Proteome of CD11a-negative splenic CD4+ T cells from wild-type mice infected with Plasmodium chabaudi (1 to 187 of 1690)

On day 6 of a Plasmodium chabaudi blood-stage infection, Foxp3-negative CD4+ T cells were flow-sorted from the spleens of wild-type mice. Cells lacking the integrin CD11a were collected. CD11a is used to mark T cells that are responding to the parasite, so these cells stand in for the non-responding, largely resting CD4+ pool of the infected animal.

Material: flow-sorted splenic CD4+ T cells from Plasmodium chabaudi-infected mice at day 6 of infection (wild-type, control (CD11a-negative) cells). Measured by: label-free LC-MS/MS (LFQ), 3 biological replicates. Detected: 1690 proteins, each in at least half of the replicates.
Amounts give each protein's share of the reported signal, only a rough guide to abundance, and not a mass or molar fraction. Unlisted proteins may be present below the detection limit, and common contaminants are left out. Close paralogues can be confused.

Symbol	Accession	Description	Abundance (%)
H2ac12/H2aj/H2ac15/…	Q8CGP6	Histone H2A type 1-H	6.5
Actb	P60710	Actin, cytoplasmic 1	6.3
H4c1	P62806	Histone H4	4.8
H1-2	P15864	Histone H1.2	4.6
Hist1h2bp/H2bc4/H2bc18/…	Q8CGP2	Histone H2B type 1-P	4.3
H3c2	P84228	Histone H3.2	1.6
Cfl1	P18760	Cofilin-1	1.4
Coro1a	O89053	Coronin-1A	1.4
Gapdh	P16858	Glyceraldehyde-3-phosphate dehydrogenase	1.2
Lcp1	Q61233	Plastin-2	1.1
Myh9	Q8VDD5	Myosin-9	1.1
Hsp90ab1	P11499	Heat shock protein HSP 90-beta	0.97
Eno1	P17182	Alpha-enolase	0.94
H1-5	P43276	Histone H1.5	0.93
Hspa8	P63017	Heat shock cognate 71 kDa protein	0.86
Vim	P20152	Vimentin	0.79
Ppia	P17742	Peptidyl-prolyl cis-trans isomerase A	0.71
H1-4	P43274	Histone H1.4	0.7
Ldha	P06151	L-lactate dehydrogenase A chain	0.7
Ywhaz	P63101	14-3-3 protein zeta/delta	0.65
Nme1	P15532	Nucleoside diphosphate kinase A	0.65
Hnrnpa2b1	O88569	Heterogeneous nuclear ribonucleoproteins A2/B1	0.65
Samhd1	Q60710	Deoxynucleoside triphosphate triphosphohydrolase SAMHD1	0.58
Pkm	P52480	Pyruvate kinase PKM	0.58
Eef1a1	P10126	Elongation factor 1-alpha 1	0.54
Hnrnpu	Q8VEK3	Heterogeneous nuclear ribonucleoprotein U	0.53
Stat1	P42225	Signal transducer and activator of transcription 1	0.5
Hnrnpa3	Q8BG05	Heterogeneous nuclear ribonucleoprotein A3	0.49
Msn	P26041	Moesin	0.48
Lmnb1	P14733	Lamin-B1	0.47
Hmgb1	P63158	High mobility group protein B1	0.47
Cotl1	Q9CQI6	Coactosin-like protein	0.47
Eef2	P58252	Elongation factor 2	0.45
Pfn1	P62962	Profilin-1	0.44
Tmsb4x	P20065	Thymosin beta-4	0.42
Cse1l	Q9ERK4	Exportin-2	0.42
Cap1	P40124	Adenylyl cyclase-associated protein 1	0.41
Actn1	Q7TPR4	Alpha-actinin-1	0.4
H1-1	P43275	Histone H1.1	0.39
Hnrnpk	P61979	Heterogeneous nuclear ribonucleoprotein K	0.39
Pdia3	P27773	Protein disulfide-isomerase A3	0.38
Mdh1	P14152	Malate dehydrogenase, cytoplasmic	0.37
Hmgb2	P30681	High mobility group protein B2	0.36
Flna	Q8BTM8	Filamin-A	0.36
Macroh2a1	Q9QZQ8	Core histone macro-H2A.1	0.36
Atp5f1a	Q03265	ATP synthase F(1) complex subunit alpha, mitochondrial	0.36
Tuba1b	P05213	Tubulin alpha-1B chain	0.36
Ncl	P09405	Nucleolin	0.35
Tubb4b/Tubb4a	P68372	Tubulin beta-4B chain	0.35
Atp5f1b	P56480	ATP synthase F(1) complex catalytic subunit beta, mitochondrial	0.33
Gimap4	Q99JY3	GTPase IMAP family member 4	0.33
H2ac20/Hist2h2aa1	Q64523	Histone H2A type 2-C	0.31
Aimp1	P31230	Aminoacyl tRNA synthase complex-interacting multifunctional protein 1	0.31
Slc25a5	P51881	ADP/ATP translocase 2	0.31
Anxa6	P14824	Annexin A6	0.31
Arhgdib	Q61599	Rho GDP-dissociation inhibitor 2	0.3
Aldoa	P05064	Fructose-bisphosphate aldolase A	0.3
Tln1	P26039	Talin-1	0.29
Wdr1	O88342	WD repeat-containing protein 1	0.28
Psme1	P97371	Proteasome activator complex subunit 1	0.27
Calm3/Calm2/Calm1/…	P0DP28	Calmodulin-3	0.27
Uba1	Q02053	Ubiquitin-like modifier-activating enzyme 1	0.27
Ran	P62827	GTP-binding nuclear protein Ran	0.26
Rac2	Q05144	Ras-related C3 botulinum toxin substrate 2	0.26
Mdh2	P08249	Malate dehydrogenase, mitochondrial	0.25
Tkt	P40142	Transketolase	0.24
Prdx1	P35700	Peroxiredoxin-1	0.24
Tpm3	P21107	Tropomyosin alpha-3 chain	0.24
Arhgdia	Q99PT1	Rho GDP-dissociation inhibitor 1	0.24
Vcp	Q01853	Transitional endoplasmic reticulum ATPase	0.23
Rack1	P68040	Small ribosomal subunit protein RACK1	0.23
Hnrnpf	Q9Z2X1	Heterogeneous nuclear ribonucleoprotein F	0.23
Hnrnpl	Q8R081	Heterogeneous nuclear ribonucleoprotein L	0.22
Lsp1	P19973	Lymphocyte-specific protein 1	0.22
Akr1b1	P45376	Aldo-keto reductase family 1 member B1	0.22
Actr3	Q99JY9	Actin-related protein 3	0.22
Hnrnpm	Q9D0E1	Heterogeneous nuclear ribonucleoprotein M	0.21
Hsp90aa1	P07901	Heat shock protein HSP 90-alpha	0.21
Ptprc	P06800	Receptor-type tyrosine-protein phosphatase C	0.21
Pgk1	P09411	Phosphoglycerate kinase 1	0.21
Arpc1b	Q9WV32	Actin-related protein 2/3 complex subunit 1B	0.2
Ptbp1	P17225	Polypyrimidine tract-binding protein 1	0.2
Sfpq	Q8VIJ6	Splicing factor, proline- and glutamine-rich	0.2
Myl6	Q60605	Myosin light polypeptide 6	0.18
Rpsa	P14206	Small ribosomal subunit protein uS2	0.18
Hnrnpd	Q60668	Heterogeneous nuclear ribonucleoprotein D0	0.18
Ddx5	Q61656	Probable ATP-dependent RNA helicase DDX5	0.18
Anp32a	O35381	Acidic leucine-rich nuclear phosphoprotein 32 family member A	0.17
Pebp1	P70296	Phosphatidylethanolamine-binding protein 1	0.17
Hspd1	P63038	60 kDa heat shock protein, mitochondrial	0.17
Rplp2	P99027	Large ribosomal subunit protein P2	0.17
Calr	P14211	Calreticulin	0.17
Cltc	Q68FD5	Clathrin heavy chain 1	0.17
Ptma	P26350	Prothymosin alpha	0.16
Lta4h	P24527	Leukotriene A-4 hydrolase	0.16
Rplp1	P47955	Large ribosomal subunit protein P1	0.16
Ddx39b	Q9Z1N5	Spliceosome RNA helicase Ddx39b	0.16
Pcbp1	P60335	Poly(rC)-binding protein 1	0.16
Rps8	P62242	Small ribosomal subunit protein eS8	0.15
Tpi1	P17751	Triosephosphate isomerase	0.15
Psme2	P97372	Proteasome activator complex subunit 2	0.15
Clic1	Q9Z1Q5	Chloride intracellular channel protein 1	0.15
Prdx6	O08709	Peroxiredoxin-6	0.15
Lgals1	P16045	Galectin-1	0.14
Hspa5	P20029	Endoplasmic reticulum chaperone BiP	0.14
Set	Q9EQU5	Protein SET	0.14
H2az2/H2az1	Q3THW5	Histone H2A.V	0.14
Myl12b/Myl9	Q3THE2	Myosin regulatory light chain 12B	0.13
Tmpo	Q61029	Lamina-associated polypeptide 2, isoforms beta/delta/epsilon/gamma	0.13
Fn1	P11276	Fibronectin	0.13
Il16	O54824	Pro-interleukin-16	0.13
Rps3	P62908	Small ribosomal subunit protein uS3	0.13
Cbx3	P23198	Chromobox protein homolog 3	0.13
Eif4a1	P60843	Eukaryotic initiation factor 4A-I	0.13
Rpl4	Q9D8E6	Large ribosomal subunit protein uL4	0.13
Rplp0	P14869	Large ribosomal subunit protein uL10	0.12
Rpl7a	P12970	Large ribosomal subunit protein eL8	0.12
Lbr	Q3U9G9	Delta(14)-sterol reductase LBR	0.12
Dhx9	O70133	ATP-dependent RNA helicase A	0.12
Rpl12	P35979	Large ribosomal subunit protein uL11	0.12
Tgtp1/Tgtp2	Q62293	T-cell-specific guanine nucleotide triphosphate-binding protein 1	0.12
Ahcy	P50247	Adenosylhomocysteinase	0.12
Arhgef1	Q61210	Rho guanine nucleotide exchange factor 1	0.12
Pyhin1/Ifi214	Q8BV49	Pyrin and HIN domain-containing protein 1	0.11
Srsf1	Q6PDM2	Serine/arginine-rich splicing factor 1	0.11
Aco2	Q99KI0	Aconitate hydratase, mitochondrial	0.11
Rpl6	P47911	Large ribosomal subunit protein eL6	0.11
Tagln2	Q9WVA4	Transgelin-2	0.11
Iqgap1	Q9JKF1	Ras GTPase-activating-like protein IQGAP1	0.11
Gdi2	Q61598	Rab GDP dissociation inhibitor beta	0.11
Npm1	Q61937	Nucleophosmin	0.11
Cnpy2	Q9QXT0	Protein canopy homolog 2	0.11
Tardbp	Q921F2	TAR DNA-binding protein 43	0.1
Rpl7	P14148	Large ribosomal subunit protein uL30	0.1
Hspa4	Q61316	Heat shock 70 kDa protein 4	0.1
Actr2	P61161	Actin-related protein 2	0.1
Cct8	P42932	T-complex protein 1 subunit theta	0.1
Tapbp	Q9R233	Tapasin	0.099
Stip1	Q60864	Stress-induced-phosphoprotein 1	0.099
Capza1	P47753	F-actin-capping protein subunit alpha-1	0.098
Atic	Q9CWJ9	Bifunctional purine biosynthesis protein ATIC	0.098
Cyfip2	Q5SQX6	Cytoplasmic FMR1-interacting protein 2	0.098
Hadha	Q8BMS1	Trifunctional enzyme subunit alpha, mitochondrial	0.098
Numa1	E9Q7G0	Nuclear mitotic apparatus protein 1	0.098
Sri	Q6P069	Sorcin	0.097
Hp1bp3	Q3TEA8	Heterochromatin protein 1-binding protein 3	0.097
Thy1	P01831	Thy-1 membrane glycoprotein	0.096
Hnrnpab	Q99020	Heterogeneous nuclear ribonucleoprotein A/B	0.095
Taldo1	Q93092	Transaldolase	0.095
Nop56	Q9D6Z1	Nucleolar protein 56	0.094
Khsrp	Q3U0V1	Far upstream element-binding protein 2	0.094
Dpysl2	O08553	Dihydropyrimidinase-related protein 2	0.094
Trim28	Q62318	Transcription intermediary factor 1-beta	0.094
Actn4	P57780	Alpha-actinin-4	0.093
Pabpc1	P29341	Polyadenylate-binding protein 1	0.092
Rps2	P25444	Small ribosomal subunit protein uS5	0.092
Cct2	P80314	T-complex protein 1 subunit beta	0.092
Hnrnpa1	P49312	Heterogeneous nuclear ribonucleoprotein A1	0.091
Arpc2	Q9CVB6	Actin-related protein 2/3 complex subunit 2	0.09
Rcc2	Q8BK67	Protein RCC2	0.09
Hspe1	Q64433	10 kDa heat shock protein, mitochondrial	0.09
Arpc5	Q9CPW4	Actin-related protein 2/3 complex subunit 5	0.089
Sod1	P08228	Superoxide dismutase [Cu-Zn]	0.089
Sptan1	P16546	Spectrin alpha chain, non-erythrocytic 1	0.089
Hnrnpc	Q9Z204	Heterogeneous nuclear ribonucleoproteins C1/C2	0.088
Uqcrc1	Q9CZ13	Cytochrome b-c1 complex subunit 1, mitochondrial	0.088
Ppp1ca	P62137	Serine/threonine-protein phosphatase PP1-alpha catalytic subunit	0.087
Rbm3	O89086	RNA-binding protein 3	0.087
Rpl18	P35980	Large ribosomal subunit protein eL18	0.087
Gstp1/Gstp2	P19157	Glutathione S-transferase P 1	0.086
Gbp2	Q9Z0E6	Guanylate-binding protein 2	0.085
Sf3b1	Q99NB9	Splicing factor 3B subunit 1	0.085
Sp100	O35892	Nuclear autoantigen Sp-100	0.085
Sptbn1	Q62261	Spectrin beta chain, non-erythrocytic 1	0.085
Sh3bgrl3	Q91VW3	SH3 domain-binding glutamic acid-rich-like protein 3	0.082
Mif	P34884	Macrophage migration inhibitory factor	0.081
Eef1g	Q9D8N0	Elongation factor 1-gamma	0.079
Apex1	P28352	DNA repair nuclease/redox regulator APEX1	0.079
Rps3a	P97351	Small ribosomal subunit protein eS1	0.079
Ddx21	Q9JIK5	Nucleolar RNA helicase 2	0.078
Rpl5	P47962	Large ribosomal subunit protein uL18	0.078
Prpf19	Q99KP6	Pre-mRNA-processing factor 19	0.077
Hsp90b1	P08113	Endoplasmin	0.077
Glud1	P26443	Glutamate dehydrogenase 1, mitochondrial	0.077
Srsf3	P84104	Serine/arginine-rich splicing factor 3	0.077
Arpc4	P59999	Actin-related protein 2/3 complex subunit 4	0.076
Ptpn6	P29351	Tyrosine-protein phosphatase non-receptor type 6	0.076

Core histones, cytoplasmic actin, cofilin, coronin-1A and plastin-2 lead the list, which fits small lymphocytes with little cytoplasm and a leukocyte actin cytoskeleton. SAMHD1, a dNTP hydrolase that is abundant in resting T cells, and the lymphocyte GTPase GIMAP4 also rank high.